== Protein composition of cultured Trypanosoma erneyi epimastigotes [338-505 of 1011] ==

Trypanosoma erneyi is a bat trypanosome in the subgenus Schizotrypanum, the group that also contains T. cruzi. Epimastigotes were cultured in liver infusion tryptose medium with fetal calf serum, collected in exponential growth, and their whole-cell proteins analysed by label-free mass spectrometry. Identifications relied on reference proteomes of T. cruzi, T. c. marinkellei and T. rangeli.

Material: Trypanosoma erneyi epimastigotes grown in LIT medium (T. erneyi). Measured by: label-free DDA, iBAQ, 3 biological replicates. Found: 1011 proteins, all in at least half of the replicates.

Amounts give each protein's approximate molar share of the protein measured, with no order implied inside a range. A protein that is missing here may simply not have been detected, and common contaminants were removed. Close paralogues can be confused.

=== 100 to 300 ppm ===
{"Symbol": "AdK6", "Accession": "Q6QT30", "Description": "Adenylate kinase 6"}
{"Symbol": "claH", "Accession": "Q3ZMB7", "Description": "Clathrin heavy chain"}
{"Symbol": "FeSODA", "Accession": "O02615", "Description": "Superoxide dismutase"}
{"Symbol": "HSP104", "Accession": "D6QXI5", "Description": "ClpB chaperone"}
{"Symbol": "MOQ_003058", "Accession": "K2MD23", "Description": "Lipophosphoglycan biosynthetic protein"}
{"Symbol": "MOQ_003472", "Accession": "K2N445", "Description": "Flagellum targeting protein kharon1"}
{"Symbol": "MOQ_003643", "Accession": "K2N3L8", "Description": "Nicotinate phosphoribosyltransferase, putative"}
{"Symbol": "MOQ_004303", "Accession": "K2NS83", "Description": "Proteasome subunit alpha type"}
{"Symbol": "MOQ_004837", "Accession": "K2M8F3", "Description": "Protein transport protein Sec13, putative"}
{"Symbol": "MOQ_004838", "Accession": "K2MZX1", "Description": "Nuclear segregation protein"}
{"Symbol": "MOQ_004906", "Accession": "K2N8Y7", "Description": "Citrate synthase"}
{"Symbol": "MOQ_004982", "Accession": "K2MZK1", "Description": "Heat shock protein, putative"}
{"Symbol": "MOQ_005059", "Accession": "K2MVM5", "Description": "2-oxoisovalerate dehydrogenase beta subunit, mitochondrial, putative"}
{"Symbol": "MOQ_005105", "Accession": "K2MZ84", "Description": "Succinate--CoA ligase"}
{"Symbol": "MOQ_005605", "Accession": "K2M6M4", "Description": "Mitochondrial processing peptidase alpha subunit"}
{"Symbol": "MOQ_006122", "Accession": "K2M5D3", "Description": "Uncharacterized protein"}
{"Symbol": "MOQ_007171", "Accession": "K2N382", "Description": "60S ribosomal protein L7a, putative"}
{"Symbol": "MOQ_007971", "Accession": "K2N128", "Description": "60S ribosomal protein L2, putative"}
{"Symbol": "MOQ_009009", "Accession": "K2NE30", "Description": "Stress-induced protein sti1, putative"}
{"Symbol": "MTP70", "Accession": "P20583", "Description": "Heat shock 70 kDa protein, mitochondrial"}
{"Symbol": "PTB", "Accession": "Q6R607", "Description": "Polypyrimidine binding protein"}
{"Symbol": "Tc00.1047053407477.50", "Accession": "Q4CSY1", "Description": "Cytochrome c oxidase VIII (COX VIII), putative"}
{"Symbol": "Tc00.1047053503891.100", "Accession": "Q4CU77", "Description": "Proteasome beta 2 subunit, putative"}
{"Symbol": "Tc00.1047053503893.30", "Accession": "Q4DL45", "Description": "Uncharacterized protein"}
{"Symbol": "Tc00.1047053503929.10", "Accession": "Q4CZX4", "Description": "V-type ATPase, A subunit, putative"}
{"Symbol": "Tc00.1047053504147.200", "Accession": "Q4DZM5", "Description": "Proteasome regulatory ATPase subunit, putative"}
{"Symbol": "Tc00.1047053504157.10", "Accession": "Q4DGN8", "Description": "Heterogeneous nuclear ribonucleoprotein H/F, putative"}
{"Symbol": "Tc00.1047053504243.10", "Accession": "Q4D108", "Description": "RNA-binding protein, putative"}
{"Symbol": "Tc00.1047053505317.9", "Accession": "V5AJ97", "Description": "Trans-sialidase, putative"}
{"Symbol": "Tc00.1047053506147.80", "Accession": "Q4DT99", "Description": "Present in the outer mitochondrial membrane proteome 6"}
{"Symbol": "Tc00.1047053506207.50", "Accession": "Q4CW52", "Description": "IgE-dependent histamine-releasing factor, putative"}
{"Symbol": "Tc00.1047053506247.330", "Accession": "Q4E122", "Description": "2,3-bisphosphoglycerate-independent phosphoglycerate mutase, putative"}
{"Symbol": "Tc00.1047053506559.380", "Accession": "Q4E591", "Description": "Centrin, putative"}
{"Symbol": "Tc00.1047053506625.210", "Accession": "Q4DUC1", "Description": "Uncharacterized protein"}
{"Symbol": "Tc00.1047053506629.130", "Accession": "Q4DQD1", "Description": "Uncharacterized protein"}
{"Symbol": "Tc00.1047053506649.70", "Accession": "Q4DE31", "Description": "Fructose-1,6-bisphosphatase, cytosolic, putative"}
{"Symbol": "Tc00.1047053506737.100", "Accession": "Q4DGS2", "Description": "Nucleoside 2-deoxyribosyltransferase"}
{"Symbol": "Tc00.1047053506743.110", "Accession": "Q4DPP4", "Description": "Protein tyrosine phosphatase, putative"}
{"Symbol": "Tc00.1047053506743.4", "Accession": "Q4DPQ3", "Description": "Eukaryotic translation initiation factor 1A, putative"}
{"Symbol": "Tc00.1047053506831.40", "Accession": "Q4D4C9", "Description": "3-hydroxy-3-methylglutaryl coenzyme A reductase"}
{"Symbol": "Tc00.1047053506885.260", "Accession": "Q4E4H7", "Description": "Uncharacterized protein"}
{"Symbol": "Tc00.1047053506905.50", "Accession": "Q4CXR9", "Description": "Cystathionine beta-synthase"}
{"Symbol": "Tc00.1047053506925.70", "Accession": "Q4E4P1", "Description": "Epsin, putative"}
{"Symbol": "Tc00.1047053507053.10", "Accession": "Q4DTK4", "Description": "50S ribosomal protein L7Ae, putative"}
{"Symbol": "Tc00.1047053507089.270", "Accession": "Q4DWL8", "Description": "Dihydrolipoyl dehydrogenase"}
{"Symbol": "Tc00.1047053507091.30", "Accession": "Q4DGV3", "Description": "Succinate dehydrogenase subunit"}
{"Symbol": "Tc00.1047053507447.19", "Accession": "Q4CMT2", "Description": "Microtubule-associated protein, putative"}
{"Symbol": "Tc00.1047053507519.30", "Accession": "Q4DP05", "Description": "Eukaryotic translation initiation factor 4E type 6"}
{"Symbol": "Tc00.1047053507625.70", "Accession": "Q4DPF0", "Description": "C3H1-type domain-containing protein"}
{"Symbol": "Tc00.1047053507711.20", "Accession": "Q4DZS6", "Description": "Paraflagellar rod component"}
{"Symbol": "Tc00.1047053507839.40", "Accession": "Q4CXS5", "Description": "Trans-sialidase, putative"}
{"Symbol": "Tc00.1047053507867.70", "Accession": "Q4DCD5", "Description": "Prefoldin subunit, putative"}
{"Symbol": "Tc00.1047053507951.114", "Accession": "Q4DUS7", "Description": "High mobility group protein, putative"}
{"Symbol": "Tc00.1047053508153.994", "Accession": "Q4E5Z7", "Description": "Cytochrome c oxidase copper chaperone, putative"}
{"Symbol": "Tc00.1047053508173.180", "Accession": "Q4DV68", "Description": "Nuclear transport factor 2 protein(NFT2), putative"}
{"Symbol": "Tc00.1047053508207.110", "Accession": "Q4DVM4", "Description": "60S ribosomal protein L7, putative"}
{"Symbol": "Tc00.1047053508303.4", "Accession": "Q4DE00", "Description": "Ubiquitin-conjugating enzyme E2, putative"}
{"Symbol": "Tc00.1047053508397.30", "Accession": "Q4D3E4", "Description": "SPFH domain / Band 7 family protein, putative"}
{"Symbol": "Tc00.1047053508411.10", "Accession": "Q4D8D3", "Description": "Cofilin/actin depolymerizing factor, putative"}
{"Symbol": "Tc00.1047053508461.380", "Accession": "Q4E4S1", "Description": "Calmodulin, putative"}
{"Symbol": "Tc00.1047053508541.230", "Accession": "Q4DN94", "Description": "Casein kinase, putative"}
{"Symbol": "Tc00.1047053508543.100", "Accession": "Q4DSJ1", "Description": "Eukaryotic translation initiation factor 3 subunit h"}
{"Symbol": "Tc00.1047053508577.140", "Accession": "Q4DPB9", "Description": "Peptidyl-prolyl cis-trans isomerase"}
{"Symbol": "Tc00.1047053508577.160", "Accession": "Q4DPB7", "Description": "Proteasome subunit beta type"}
{"Symbol": "Tc00.1047053508777.180", "Accession": "Q4DS55", "Description": "Prefoldin subunit 2, putative"}
{"Symbol": "Tc00.1047053508799.240", "Accession": "Q4DZJ3", "Description": "Aminopeptidase, putative"}
{"Symbol": "Tc00.1047053508951.20", "Accession": "Q4D3P5", "Description": "Phosphotransferase"}
{"Symbol": "Tc00.1047053508965.94", "Accession": "Q4DL86", "Description": "Zinc finger LSD1-type domain-containing protein"}
{"Symbol": "Tc00.1047053509099.110", "Accession": "Q4D898", "Description": "Uncharacterized protein"}
{"Symbol": "Tc00.1047053509105.90", "Accession": "Q4DKI5", "Description": "RNA-binding protein RGGm, putative"}
{"Symbol": "Tc00.1047053509167.140", "Accession": "Q4DQQ3", "Description": "RNA-binding protein 42 (RNA-binding motif protein 42)"}
{"Symbol": "Tc00.1047053509229.80", "Accession": "Q4DI18", "Description": "Mitochondrial processing peptidase alpha subunit, putative"}
{"Symbol": "Tc00.1047053509551.30", "Accession": "Q4DJJ9", "Description": "Mitochondrial phosphate transporter, putative"}
{"Symbol": "Tc00.1047053509551.70", "Accession": "Q4DJJ4", "Description": "CS domain-containing protein"}
{"Symbol": "Tc00.1047053509567.40", "Accession": "Q4CZU2", "Description": "Nuclear transport factor 2, putative"}
{"Symbol": "Tc00.1047053509777.70", "Accession": "Q4DIM7", "Description": "Calcium-transporting ATPase"}
{"Symbol": "Tc00.1047053509905.150", "Accession": "Q4DR52", "Description": "Trans-sialidase, putative"}
{"Symbol": "Tc00.1047053510359.330", "Accession": "Q4E571", "Description": "MSP domain-containing protein"}
{"Symbol": "Tc00.1047053510421.210", "Accession": "Q4DXR1", "Description": "JAB1/MPN/MOV34 metalloenzyme domain-containing protein"}
{"Symbol": "Tc00.1047053510741.10", "Accession": "Q4DRM4", "Description": "Cystathione gamma lyase, putative"}
{"Symbol": "Tc00.1047053510741.180", "Accession": "Q4DRK9", "Description": "ATP-dependent RNA helicase, putative"}
{"Symbol": "Tc00.1047053510747.34", "Accession": "Q4DLF7", "Description": "Uncharacterized protein"}
{"Symbol": "Tc00.1047053510889.120", "Accession": "Q4E2N8", "Description": "Alanine aminotransferase, putative"}
{"Symbol": "Tc00.1047053510889.221", "Accession": "Q4E2M9", "Description": "Glucose-6-phosphate isomerase"}
{"Symbol": "Tc00.1047053511015.30", "Accession": "Q4CQV5", "Description": "Trichohyalin, putative"}
{"Symbol": "Tc00.1047053511021.10", "Accession": "Q4D4S7", "Description": "Serine/threonine-protein phosphatase"}
{"Symbol": "Tc00.1047053511025.50", "Accession": "Q4DD39", "Description": "Glucosamine-6-phosphate isomerase"}
{"Symbol": "Tc00.1047053511145.60", "Accession": "Q4D1H0", "Description": "ATP synthase F1 subunit gamma protein, putative"}
{"Symbol": "Tc00.1047053511229.110", "Accession": "Q4D449", "Description": "Glycyl-tRNA synthetase, putative"}
{"Symbol": "Tc00.1047053511237.10", "Accession": "Q4D7D2", "Description": "Thimet oligopeptidase, putative"}
{"Symbol": "Tc00.1047053511237.110", "Accession": "Q4D7C3", "Description": "Peptidyl-prolyl cis-trans isomerase"}
{"Symbol": "Tc00.1047053511277.110", "Accession": "Q4E5I4", "Description": "Citrate synthase"}
{"Symbol": "Tc00.1047053511285.90", "Accession": "Q4DH98", "Description": "Proteasome regulatory non-ATPase subunit 8, putative"}
{"Symbol": "Tc00.1047053511301.70", "Accession": "Q4DM85", "Description": "Peptidylprolyl isomerase"}
{"Symbol": "Tc00.1047053511385.30", "Accession": "Q4DKH4", "Description": "Vacuolar-type proton translocating pyrophosphatase 1, putative"}
{"Symbol": "Tc00.1047053511465.10", "Accession": "Q4CPR5", "Description": "Proteasome activator protein PA26, putative"}
{"Symbol": "Tc00.1047053511469.40", "Accession": "Q4DCI8", "Description": "Ubiquinol-cytochrome c reductase complex 14 kDa protein"}
{"Symbol": "Tc00.1047053511727.190", "Accession": "Q4DY41", "Description": "PTBP1-like RNA recognition motif 2 domain-containing protein"}
{"Symbol": "Tc00.1047053511727.290", "Accession": "Q4DY30", "Description": "RNA-binding protein, putative"}
{"Symbol": "Tc00.1047053511903.120", "Accession": "Q4DU82", "Description": "Transketolase"}
{"Symbol": "Tcc1l8.3", "Accession": "Q8T2Y8", "Description": "Putative proteasome regulatory ATPase subunit 3"}
{"Symbol": "TCDM_00495", "Accession": "V5BBT3", "Description": "Uncharacterized protein"}
{"Symbol": "TCDM_01726", "Accession": "V5BTD6", "Description": "Pep3/Vps18 beta-propeller domain-containing protein"}
{"Symbol": "TCDM_01832", "Accession": "V5BXQ7", "Description": "Deoxyuridine triphosphatase"}
{"Symbol": "TCDM_02303", "Accession": "V5BWY7", "Description": "Cysteine synthase"}
{"Symbol": "TCDM_02643", "Accession": "V5BQQ6", "Description": "Uncharacterized protein"}
{"Symbol": "TCDM_02659", "Accession": "V5B5L8", "Description": "Delta-1-pyrroline-5-carboxylate synthase"}
{"Symbol": "TCDM_02843", "Accession": "V5BQJ1", "Description": "RuvB-like helicase"}
{"Symbol": "TCDM_03103", "Accession": "V5B4M0", "Description": "Glutamate dehydrogenase"}
{"Symbol": "TCDM_03319", "Accession": "V5DKQ2", "Description": "LsmAD domain-containing protein"}
{"Symbol": "TCDM_03905", "Accession": "V5DJ73", "Description": "Prohibitin"}
{"Symbol": "TCDM_04048", "Accession": "V5DIM4", "Description": "START domain-containing protein"}
{"Symbol": "TCDM_04164", "Accession": "V5BHA3", "Description": "Vesicule-associated membrane protein"}
{"Symbol": "TCDM_04483", "Accession": "V5BGE7", "Description": "Eukaryotic peptide chain release factor subunit 1"}
{"Symbol": "TCDM_05266", "Accession": "V5DFF3", "Description": "Heat shock protein"}
{"Symbol": "TCDM_06702", "Accession": "V5DC17", "Description": "Glutaredoxin domain-containing protein"}
{"Symbol": "TCDM_06720", "Accession": "V5BG05", "Description": "Uncharacterized protein"}
{"Symbol": "TCDM_06841", "Accession": "V5DBU7", "Description": "C3H1-type domain-containing protein"}
{"Symbol": "TCDM_06850", "Accession": "V5BB64", "Description": "C3H1-type domain-containing protein"}
{"Symbol": "TCDM_07271", "Accession": "V5BAC7", "Description": "Serine/threonine-protein phosphatase"}
{"Symbol": "TCDM_07494", "Accession": "V5AUF3", "Description": "Stress-induced protein sti1"}
{"Symbol": "TCDM_07495", "Accession": "V5DAE9", "Description": "Uncharacterized protein"}
{"Symbol": "TCDM_07745", "Accession": "V5BIC8", "Description": "Regulatory subunit of protein kinase a-like protein"}
{"Symbol": "TCDM_07959", "Accession": "V5B8X2", "Description": "40S ribosomal protein S6"}
{"Symbol": "TCDM_08109", "Accession": "V5B8G5", "Description": "Serine/threonine-protein phosphatase"}
{"Symbol": "TCDM_08772", "Accession": "V5D7H4", "Description": "Cyclophilin"}
{"Symbol": "TCDM_11774", "Accession": "V5CZP2", "Description": "Casein kinase II subunit beta"}
{"Symbol": "TCDM_13966", "Accession": "V5DM12", "Description": "Ribosomal protein S19"}
{"Symbol": "TCDM_14138", "Accession": "V5BSK5", "Description": "Succinate dehydrogenase cytochrome B subunit"}
{"Symbol": "TCDM_14226", "Accession": "V5B7X1", "Description": "Small nuclear ribonucleoprotein SmD2"}
{"Symbol": "TCDM_14333", "Accession": "V5DIJ0", "Description": "Ran-binding protein 1"}
{"Symbol": "TCDM_14515", "Accession": "V5BRY3", "Description": "S-phase kinase-associated protein"}
{"Symbol": "TCTS", "Accession": "Q9BHJ5", "Description": "Trans-sialidase"}

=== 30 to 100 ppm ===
{"Gene": "MOQ_000515", "Accession": "K2MVJ2", "Protein name": "Leucine aminopeptidase"}
{"Gene": "MOQ_001354", "Accession": "K2MT40", "Protein name": "Replication factor A, 51kDa subunit, putative"}
{"Gene": "MOQ_003686", "Accession": "K2MZF1", "Protein name": "Proteasome subunit beta type"}
{"Gene": "MOQ_008893", "Accession": "K2MYF8", "Protein name": "Vesicle-associated membrane protein, putative"}
{"Gene": "Tc00.1047053503643.10", "Accession": "Q4CY05", "Protein name": "KU70 protein, putative"}
{"Gene": "Tc00.1047053503923.50", "Accession": "Q4DPU1", "Protein name": "Glycosylphosphatidylinositol (GPI) anchor, putative"}
{"Gene": "Tc00.1047053505807.60", "Accession": "Q4DQI2", "Protein name": "Chromatin target of PRMT1 protein C-terminal domain-containing protein"}
{"Gene": "Tc00.1047053506401.190", "Accession": "Q4E3S4", "Protein name": "Uncharacterized protein"}
{"Gene": "Tc00.1047053507165.59", "Accession": "Q4CS98", "Protein name": "Non-canonical E2 ubiquitin-conjugating enzyme C-terminal domain-containing protein"}
{"Gene": "Tc00.1047053507569.10", "Accession": "Q4CTC8", "Protein name": "Flagellar attachment zone protein 1 conserved domain-containing protein"}
{"Gene": "Tc00.1047053508297.50", "Accession": "Q4D3C6", "Protein name": "Short chain dehydrogenase, putative"}
{"Gene": "Tc00.1047053509005.60", "Accession": "Q4D2N0", "Protein name": "Uncharacterized protein"}
{"Gene": "Tc00.1047053509247.30", "Accession": "Q4D6H3", "Protein name": "CCR4-NOT transcription complex subunit 1"}
{"Gene": "Tc00.1047053509287.50", "Accession": "Q4E0B2", "Protein name": "Glucose-6-phosphate 1-dehydrogenase"}
{"Gene": "Tc00.1047053509627.40", "Accession": "Q4CY99", "Protein name": "Uncharacterized protein"}
{"Gene": "Tc00.1047053510517.10", "Accession": "Q4DDF3", "Protein name": "Chaperonin/T-complex protein 1 gamma subunit, putative"}
{"Gene": "Tc00.1047053510761.73", "Accession": "Q4DG38", "Protein name": "Dynein light chain roadblock"}
{"Gene": "Tc00.1047053510889.50", "Accession": "Q4E2P2", "Protein name": "Cytochrome C oxidase subunit IV, putative"}
{"Gene": "Tc00.1047053510943.50", "Accession": "Q4DRT8", "Protein name": "Delta-1-pyrroline-5-carboxylate dehydrogenase, putative"}
{"Gene": "Tc00.1047053511025.110", "Accession": "Q4DD33", "Protein name": "Dihydrolipoyl dehydrogenase"}
{"Gene": "Tc00.1047053511367.220", "Accession": "Q4DYH1", "Protein name": "NTF2 domain-containing protein"}
{"Gene": "TCDM_00259", "Accession": "V5DTT7", "Protein name": "Enoyl-CoA hydratase"}
{"Gene": "TCDM_00673", "Accession": "V5C1A8", "Protein name": "Uncharacterized protein"}
{"Gene": "TCDM_01035", "Accession": "V5BAD3", "Protein name": "ARM-like helical domain-containing protein"}
{"Gene": "TCDM_01389", "Accession": "V5BU08", "Protein name": "NFACT RNA-binding domain-containing protein"}
{"Gene": "TCDM_02318", "Accession": "V5B6E9", "Protein name": "Glycogen synthase kinase-3 alpha"}
{"Gene": "TCDM_02541", "Accession": "V5B5X6", "Protein name": "Proteasome regulatory ATPase subunit 2"}
{"Gene": "TCDM_02568", "Accession": "V5BVT5", "Protein name": "NADH-cytochrome b5 reductase"}
{"Gene": "TCDM_03718", "Accession": "V5DJR3", "Protein name": "Prohibitin"}
{"Gene": "TCDM_05794", "Accession": "V5AXY2", "Protein name": "Proteasome regulatory non-ATPase subunit 7"}
{"Gene": "TCDM_06677", "Accession": "V5BG77", "Protein name": "TOG domain-containing protein"}
{"Gene": "TCDM_07749", "Accession": "V5D9W7", "Protein name": "Ras-related protein rab-5"}
{"Gene": "TCDM_08966", "Accession": "V5D733", "Protein name": "Kinesin-like protein"}
{"Gene": "TCDM_11999", "Accession": "V5B7W6", "Protein name": "Trifunctional enzyme alpha subunit"}
{"Gene": "TCDM_14523", "Accession": "V5DR98", "Protein name": "Protein disulfide isomerase"}